# Sus scrofa 26S proteasome non-ATPase regulatory subunit 5 (PSMD5)

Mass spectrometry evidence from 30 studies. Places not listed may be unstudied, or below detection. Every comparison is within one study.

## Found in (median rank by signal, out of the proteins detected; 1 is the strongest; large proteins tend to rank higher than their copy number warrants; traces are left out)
- pituitary gland | #340 of 6400 (1 study)
- pancreatic ductal organoids | #620 of 8300 (1 study)
- breast | #470 of 2200 (1 study)
- lung | #770 of 4600 (1 study)
- small intestine submucosa | #490 of 1300 (1 study)
- peripheral blood mononuclear cells | #730 of 2800 (1 study)
- jejunum (Sus scrofa domesticus with Porcine epidemic diarrhea virus) | #490 of 1300 (1 study)
- artery | #660 of 2100 (1 study)
- lung | #940 of 4200 (2 studies, 770 to 1100)
- liver | #900 of 3700 (2 studies, 820 to 980)
- endometrium | #1100 of 5100 (1 study)
- caudate nucleus | #1100 of 5100 (1 study)
- skeletal muscle | #870 of 3000 (1 study)
- airway leukocytes | #780 of 2400 (1 study)
- pancreas | #1300 of 6500 (2 studies, 1000 to 1600)
- jejunum | #600 of 1300 (1 study)
- longissimus dorsi muscle | #1200 of 5100 (1 study)
- stomach fundus | #830 of 2400 (1 study)
- heart left ventricle | #1000 of 3500 (1 study)
- lung lower lobe | #1000 of 3200 (1 study)
- lung upper lobe | #960 of 2900 (1 study)
- IPEC-J2 cells | #840 of 2000 (1 study)
- IPEC-J2 cells (Sus scrofa with Salmonella enterica) | #850 of 2100 (1 study)
- vocal fold | #820 of 1600 (1 study)
- granulosa cells | #1200 of 3100 (1 study)
- left atrium | #1600 of 5200 (1 study)
- cerebral cortex | #1500 of 4600 (1 study)
- right atrium | #1600 of 5200 (1 study)
- heart | #850 of 1400 (1 study)
- kidney | #1300 of 3300 (1 study)
- right ventricle | #1600 of 5000 (1 study)
- cecum | #1500 of 3500 (1 study)
- fermented sausage (Sus scrofa with Lactococcus lactis) | #1100 of 1900 (1 study)
- heart | #1300 of 2400 (1 study)
- left ventricle | #1900 of 5000 (1 study)
- ileum | #1600 of 3300 (1 study)
- stomach pylorus | #1600 of 3000 (1 study)
- proximal colon | #1700 of 3500 (1 study)
- duodenum | #1800 of 3500 (1 study)
- distal colon | #1800 of 3200 (1 study)
- jejunum | #1900 of 3500 (1 study)
- anterior pituitary cells | #3400 of 6400 (1 study)

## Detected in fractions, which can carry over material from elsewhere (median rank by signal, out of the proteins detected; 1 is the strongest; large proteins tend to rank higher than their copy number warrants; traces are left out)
- liver, cytosol | #220 of 1300 (1 study)
- breast, decellularized extracellular matrix | #290 of 1300 (1 study)
- kidney, cytosol | #370 of 1600 (1 study)

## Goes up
- blood plasma of female Yorkshire pigs depleted of abundant proteins, 36 h into the experiment; abdominal sepsis with early APRV vs sham laparotomy: 3.9-fold (n=4)
- longissimus dorsi muscle of large-body Lijiang pigs; 6 months vs 0 months old, large-body Lijiang pigs: 1.6-fold (n=3)
- longissimus dorsi muscle of small-body Lijiang pigs; 6 months vs 0 months old, small-body Lijiang pigs: 2.3-fold (n=3)